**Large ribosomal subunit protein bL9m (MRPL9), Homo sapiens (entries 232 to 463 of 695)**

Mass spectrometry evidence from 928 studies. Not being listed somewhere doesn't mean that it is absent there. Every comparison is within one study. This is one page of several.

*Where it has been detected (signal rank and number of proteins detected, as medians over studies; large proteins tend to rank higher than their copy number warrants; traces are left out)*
- PC-3 cells	rank 2400 of 6600 (8 studies, middle half 2000 to 3000)
- K029A cells	rank 2400 of 6300 (1 study)
- EGI-1 cells	rank 2300 of 5800 (1 study)
- iPSC-derived neurons	rank 2500 of 6800 (6 studies, 1600 to 3200)
- glioblastoma stem cells	rank 1600 of 2900 (2 studies, 1200 to 2000)
- K562 cells	rank 2400 of 6200 (19 studies, middle half 2000 to 2800)
- ABC-1 cells	rank 1700 of 3300 (1 study)
- cultured cancer cells	rank 2800 of 8300 (1 study)
- A549 cells (Homo sapiens with Influenza B virus)	rank 2200 of 5300 (1 study)
- brain endothelial cells	rank 2800 of 8500 (1 study)
- SW480 cells	rank 2500 of 6900 (7 studies, 1800 to 4300)
- jejunal enterocytes	rank 2400 of 6200 (1 study)
- OV81.2 cells	rank 2600 of 7200 (1 study)
- HFF-1 cells	rank 2200 of 5400 (3 studies, 1600 to 4000)
- U2OS cells	rank 2300 of 5900 (16 studies, middle half 2200 to 2600)
- Huh7 cells (Homo sapiens with SARS coronavirus)	rank 2400 of 6500 (1 study)
- OPM-2 cells	rank 2700 of 8100 (1 study)
- coronary artery smooth muscle cells	rank 1900 of 4000 (1 study)
- pancreatic cancer cells	rank 2400 of 6300 (3 studies, 1300 to 3800)
- bile duct	rank 2100 of 4600 (1 study)
- urothelial cells (Homo sapiens with BK polyomavirus)	rank 2600 of 7500 (1 study)
- embryoid bodies	rank 2600 of 7200 (1 study)
- U1 cells (Homo sapiens with Human immunodeficiency virus 1)	rank 2500 of 6400 (1 study)
- hepatocyte-like cells	rank 1800 of 3300 (1 study)
- induced hepatocytes	rank 2400 of 5900 (1 study)
- MFM223 and MDA-MB-231 cells	rank 2600 of 6900 (1 study)
- IGROV1 cells	rank 2200 of 5200 (1 study)
- RPE1 cells	rank 2200 of 5100 (2 studies)
- colon goblet cells	rank 2500 of 6800 (1 study)
- SNU-423 cells	rank 2500 of 6600 (1 study)
- MDA-MB-231 cells	rank 2200 of 5100 (27 studies, middle half 1900 to 2700)
- BT-20 cells	rank 2400 of 6000 (2 studies, 2300 to 2500)
- cancer cell lines	rank 2600 of 6900 (2 studies, 1400 to 3800)
- HPAF-II cells	rank 2200 of 4900 (1 study)
- C3A cells	rank 1800 of 3400 (1 study)
- AGS cells	rank 2300 of 5300 (3 studies, 1800 to 2400)
- Jurkat cells	rank 2500 of 6500 (11 studies, middle half 2000 to 3000)
- NCI-H292 cells	rank 1400 of 2000 (1 study)
- BT-549 cells	rank 2600 of 7000 (3 studies, 1600 to 3000)
- A375R cells	rank 2400 of 5600 (1 study)
- HCC1937 cells	rank 2000 of 4100 (1 study)
- T cells	rank 2100 of 4400 (5 studies, 1200 to 2600)
- heart	rank 2100 of 4300 (2 studies, 1200 to 2900)
- aortic endothelial cells	rank 2500 of 6100 (2 studies, 2000 to 2900)
- U251 cells	rank 2600 of 6600 (2 studies, 1800 to 3300)
- kidney	rank 2100 of 4500 (3 studies, 1800 to 2800)
- bone marrow mesenchymal stem cells	rank 2400 of 5500 (2 studies, 2100 to 2600)
- SaOS-2 cells	rank 2300 of 5400 (2 studies, 2100 to 2600)
- T24 cells	rank 2400 of 5700 (3 studies, 2000 to 2600)
- pancreatic neuroendocrine neoplasm	rank 2700 of 7000 (1 study)
- MEL202 R625G-DEG cells	rank 2800 of 7900 (1 study)
- HepAD38 cells	rank 2100 of 4400 (1 study)
- BxPC-3 cells	rank 1900 of 3400 (2 studies, 1800 to 1900)
- liver endothelial cells	rank 2900 of 8400 (1 study)
- transplanted colon organoids	rank 2200 of 4700 (1 study)
- jejunal mucosa	rank 2600 of 6400 (1 study)
- bladder cancer cell lines	rank 2200 of 4900 (1 study)
- diffuse intrinsic pontine glioma cells	rank 1600 of 2600 (1 study)
- breast tumor	rank 2200 of 4600 (3 studies, 2100 to 2600)
- amniotic fluid cells	rank 1700 of 2700 (1 study)
- cardiac organoids	rank 2300 of 5200 (2 studies, 1800 to 2900)
- UM-UC-3 cells	rank 2100 of 4100 (2 studies, 2000 to 2100)
- cerebral cortex	rank 2400 of 5500 (3 studies, 2100 to 3800)
- neuroblastoma cells	rank 2000 of 3800 (1 study)
- SNU-387 cells	rank 2600 of 6300 (2 studies, 2000 to 3200)
- N/TERT keratinocytes	rank 2200 of 4700 (1 study)
- KURAMOCHI cells	rank 2300 of 5100 (1 study)
- A375 cells	rank 2500 of 6000 (13 studies, middle half 2300 to 2900)
- left ventricle	rank 2300 of 5000 (5 studies, 2100 to 3900)
- jejunal enteroids	rank 2700 of 6700 (1 study)
- NCH82 cells	rank 1700 of 2600 (1 study)
- granulosa cells	rank 2100 of 4000 (2 studies, 1000 to 3100)
- left atrium	rank 2400 of 5300 (1 study)
- ES-2 cells	rank 2300 of 4800 (1 study)
- cardiac microtissue	rank 1900 of 3300 (1 study)
- SK-N-SH cells (Homo sapiens with West Nile virus)	rank 1900 of 3200 (1 study)
- IMR-32 cells	rank 1800 of 3200 (1 study)
- DKFZ-BT66 cells	rank 2500 of 5700 (1 study)
- neuroepithelial stem cells	rank 1900 of 3200 (1 study)
- differentiated neurons	rank 1900 of 3200 (1 study)
- MOLT-4 cells	rank 2500 of 5600 (2 studies, 2300 to 2600)
- blood outgrowth endothelial cells	rank 3000 of 8300 (1 study)
- fibroblasts	rank 2800 of 7000 (4 studies, 1400 to 3300)
- SK-HEP-1 cells	rank 2000 of 3600 (1 study)
- hESC-derived organoids	rank 2800 of 7200 (1 study)
- MD55A3 cells	rank 2900 of 7700 (1 study)
- foreskin fibroblasts	rank 2400 of 5100 (2 studies, 2000 to 2800)
- podocytes	rank 1800 of 2900 (1 study)
- HAP1 cells	rank 2800 of 7100 (10 studies, middle half 2300 to 3300)
- pancreatic tumor	rank 3000 of 8200 (2 studies, 2900 to 3200)
- pancreatic β-like cell spheroids	rank 1600 of 2400 (1 study)
- Ishikawa cells	rank 2500 of 5400 (2 studies, 2400 to 2500)
- SK-N-SH cells	rank 1900 of 3300 (1 study)
- skin tumor	rank 2700 of 6500 (1 study)
- A549 cells (Homo sapiens with Human adenovirus C serotype 5)	rank 2500 of 5600 (1 study)
- skeletal muscle	rank 2200 of 4200 (3 studies, 1900 to 2500)
- trophectoderm stem cells	rank 1900 of 3000 (1 study)
- SK-N-SH cells (Homo sapiens with Japanese encephalitis virus)	rank 1900 of 3200 (1 study)
- kidney tubulointerstitium	rank 2800 of 6800 (1 study)
- ACH-3P cells	rank 1700 of 2600 (1 study)
- mesenchymal stem cells	rank 2400 of 5100 (4 studies, 1800 to 3900)
- ARPE-19 cells	rank 2800 of 6600 (2 studies, 2300 to 3200)
- induced regulatory T cells	rank 2000 of 3500 (1 study)
- THP-1 macrophages	rank 2500 of 5500 (6 studies, 1900 to 3300)
- ME-1 cells	rank 2600 of 5800 (1 study)
- imBMEP-A cells	rank 2000 of 3500 (1 study)
- iPSC-derived midbrain dopaminergic neurons	rank 2800 of 6800 (2 studies, 2800 to 2900)
- MDA-MB-415 cells	rank 2200 of 4000 (1 study)
- A549-ACE2 cells	rank 2600 of 5700 (3 studies, 2500 to 3600)
- AC16 cells (Homo sapiens with Severe acute respiratory syndrome coronavirus 2)	rank 2300 of 4400 (1 study)
- intestinal organoid monolayers (Homo sapiens with microbial community)	rank 2700 of 6300 (1 study)
- Burkitt lymphoma tumor	rank 2400 of 4900 (1 study)
- Capan-2 cells	rank 2400 of 4900 (1 study)
- colorectal tumor	rank 2700 of 6100 (3 studies, 2400 to 2800)
- adipocytes	rank 2100 of 3700 (2 studies, 1400 to 2800)
- Huh7 xenograft tumor (Homo sapiens with Mus musculus)	rank 2300 of 4400 (1 study)
- DKFZ-BT40 cells	rank 2600 of 5600 (1 study)
- brain	rank 2600 of 5500 (2 studies, 2000 to 3100)
- BeWo b30 cells	rank 2200 of 4000 (1 study)
- UT-7 cells	rank 2600 of 5900 (1 study)
- OMM2.3 cells	rank 2000 of 3300 (1 study)
- SW1990 cells	rank 2900 of 7000 (1 study)
- astrocytes	rank 2400 of 4800 (2 studies, 2100 to 2700)
- SQ20B cells	rank 2000 of 3200 (1 study)
- BT40 cells	rank 2400 of 4600 (1 study)
- HUVEC-CS cells	rank 2700 of 5900 (1 study)
- cultured adipocytes	rank 2700 of 6000 (1 study)
- KG-1 cells	rank 2700 of 6000 (1 study)
- CHLA-266 cells	rank 1800 of 2700 (1 study)
- SET-2 cells	rank 2700 of 5900 (1 study)
- myocardium	rank 2700 of 6000 (1 study)
- stem cell-derived islets	rank 2400 of 4700 (1 study)
- DAOY cells	rank 2700 of 5900 (2 studies, 2400 to 3000)
- T-ALL cells	rank 3000 of 7500 (1 study)
- iPSC-derived astrocytes (Homo sapiens with JC polyomavirus)	rank 3000 of 7600 (1 study)
- SKM-1 cells	rank 2700 of 6000 (1 study)
- NCI-H838 cells	rank 2000 of 3100 (1 study)
- COR-L24 cells	rank 3200 of 8500 (1 study)
- A549 cells (Homo sapiens with Simian adenovirus Y25 with Severe acute respiratory syndrome coronavirus 2)	rank 2800 of 6400 (1 study)
- HPNE cells	rank 2500 of 4900 (1 study)
- AMO-1 cells	rank 2200 of 3900 (2 studies, 1200 to 3200)
- MM6 cells	rank 2700 of 5900 (1 study)
- KG-1a cells	rank 2700 of 6000 (1 study)
- OKF6/TERT1 cells	rank 2300 of 4100 (1 study)
- liver	rank 2600 of 5400 (8 studies, middle half 2200 to 3200)
- CaOV3 cells	rank 2500 of 5000 (1 study)
- RS4;11 cells	rank 2700 of 5800 (1 study)
- thoracic aorta	rank 2900 of 6800 (1 study)
- GP2d cells	rank 2800 of 6200 (1 study)
- melanoma	rank 3000 of 7300 (3 studies, 2900 to 4400)
- HK-2 cells (Homo sapiens with Severe acute respiratory syndrome coronavirus 2)	rank 2300 of 4300 (1 study)
- TEX cells	rank 2900 of 6800 (1 study)
- SCC-25 cells	rank 2000 of 3300 (1 study)
- colorectal cancer organoids	rank 2800 of 6300 (2 studies, 1800 to 3800)
- dermal fibroblasts	rank 2700 of 5900 (5 studies, 1100 to 2900)
- skin organoid epidermis	rank 3000 of 7100 (1 study)
- SCC61 cells	rank 2100 of 3300 (1 study)
- renal proximal tubular epithelial cells	rank 3100 of 7500 (1 study)
- HFFF-TERT fibroblasts	rank 3000 of 6900 (2 studies, 2800 to 3200)
- skin fibroblasts	rank 2400 of 4400 (5 studies, 1900 to 2900)
- iPSC-derived cardioids	rank 2400 of 4600 (1 study)
- microglia	rank 3100 of 7200 (1 study)
- JeKo-1 cells	rank 2700 of 5500 (1 study)
- liver sinusoidal endothelial cells	rank 3000 of 6800 (1 study)
- ovarian carcinoma	rank 2400 of 4400 (1 study)
- cardiac endothelial cells	rank 3300 of 8400 (1 study)
- RC-K8 cells	rank 3200 of 7800 (1 study)
- glioblastoma cells	rank 3100 of 7200 (3 studies, 2300 to 3600)
- GAMG cells	rank 3000 of 7000 (2 studies, 2700 to 3400)
- HFFF-TERT fibroblasts (Homo sapiens with Vaccinia virus)	rank 3000 of 6900 (2 studies, 2800 to 3300)
- skull bone marrow	rank 2400 of 4300 (1 study)
- bone marrow mesenchymal stromal cells	rank 2500 of 4800 (2 studies, 2100 to 3000)
- NIH:OVCAR-3 cells	rank 2600 of 4900 (1 study)
- AML cells	rank 2800 of 5800 (4 studies, 1800 to 3100)
- epidermal keratinocytes	rank 2100 of 3400 (2 studies, 1800 to 2400)
- CHME3 cells	rank 2200 of 3800 (1 study)
- activated CD4+ T cells	rank 2200 of 3400 (1 study)
- glioblastoma primary cells	rank 2100 of 3200 (1 study)
- Kasumi-1 cells	rank 2500 of 4500 (3 studies, 1700 to 3500)
- MOLM-13 cells	rank 2800 of 5800 (3 studies, 1800 to 2900)
- THP-1 macrophages (Homo sapiens with Vaccinia virus)	rank 3100 of 7200 (1 study)
- retinal pigment epithelium	rank 3100 of 7100 (1 study)
- OCI-AML3 cells	rank 2600 of 5100 (2 studies, 2500 to 2700)
- cancer-associated fibroblasts	rank 3000 of 6700 (2 studies, 2100 to 3900)
- BJ-5ta cells	rank 3000 of 6400 (1 study)
- LGG275 astrocytoma cells	rank 2700 of 5300 (1 study)
- enteroids	rank 2900 of 6300 (1 study)
- intestinal epithelial cell monolayers	rank 2700 of 5500 (1 study)
- iPSC-derived myoblasts	rank 2800 of 5700 (1 study)
- PL-21 cells	rank 2800 of 5700 (1 study)
- dermal lymphatic endothelial cells	rank 2500 of 4600 (1 study)
- choroid plexus organoids	rank 3000 of 6300 (1 study)
- iPSC-derived neural cells	rank 3400 of 8300 (1 study)
- HMy2.C1R cells	rank 3300 of 7700 (1 study)
- exocrine pancreas	rank 2800 of 5800 (2 studies, 2500 to 3200)
- patient-derived glioblastoma cells	rank 2400 of 4100 (1 study)
- HK-2 cells	rank 2500 of 4600 (2 studies, 1900 to 3200)
- U-937 cells	rank 2800 of 5800 (5 studies, 960 to 3700)
- renal proximal tubular epithelial cells (Homo sapiens with BK polyomavirus)	rank 3200 of 7500 (1 study)
- RKO cells	rank 2800 of 5600 (6 studies, 1600 to 4400)
- cerebral organoids	rank 3000 of 6500 (6 studies, 1800 to 4400)
- HFFF-TERT fibroblasts (Homo sapiens with human cytomegalovirus)	rank 2900 of 5800 (1 study)
- valve interstitial cells	rank 3300 of 7600 (1 study)
- intracellular in epithelial cells (Pseudomonas aeruginosa with Homo sapiens)	rank 2500 of 4200 (1 study)
- colon	rank 2500 of 4400 (6 studies, 1900 to 3300)
- HBEC3-KT cells	rank 2600 of 4600 (1 study)
- organotypic epidermis	rank 3100 of 6700 (1 study)
- skin	rank 2700 of 5000 (2 studies, 2400 to 3000)
- bronchial epithelial cells	rank 2300 of 3700 (1 study)
- anterior lens capsule	rank 2800 of 5500 (1 study)
- AsPC-1 cells	rank 2800 of 5300 (2 studies, 2300 to 3200)
- NB4 cells	rank 2700 of 4900 (2 studies, 2600 to 2800)
- epidermis of skin equivalent	rank 2300 of 3700 (1 study)
- KGN cells	rank 2400 of 4100 (3 studies, 1900 to 3100)
- A549-ACE2 cells (Homo sapiens with Severe acute respiratory syndrome coronavirus 2)	rank 2900 of 5700 (3 studies, 2500 to 3700)
- osteoblasts	rank 3200 of 7100 (1 study)
- fibroblasts (Homo sapiens with human cytomegalovirus)	rank 3200 of 6600 (1 study)
- kidney cortex	rank 3100 of 6200 (1 study)
- OE33 cells	rank 2900 of 5500 (1 study)
- OCI-AML2 cells	rank 2800 of 5200 (2 studies, 2700 to 3000)
- MelJuSo cells	rank 2800 of 5000 (2 studies, 2000 to 3600)
- OE19 cells	rank 2200 of 3200 (1 study)
- skeletal muscle myotubes	rank 2300 of 3300 (1 study)
- Caki-1 cells	rank 2300 of 3400 (1 study)
- A-498 cells	rank 3400 of 7400 (1 study)
- HEL92.1.7 cells	rank 3000 of 5800 (1 study)
- HPAC cells	rank 3100 of 6100 (1 study)
- hepatic progenitor cells	rank 2300 of 3400 (1 study)
- medulloblastoma tumor	rank 3600 of 8300 (1 study)
- lung	rank 3700 of 8800 (3 studies, 2200 to 4600)
- A431/CCKBR cells	rank 2400 of 3500 (1 study)
- SCC13 cells	rank 2600 of 4400 (1 study)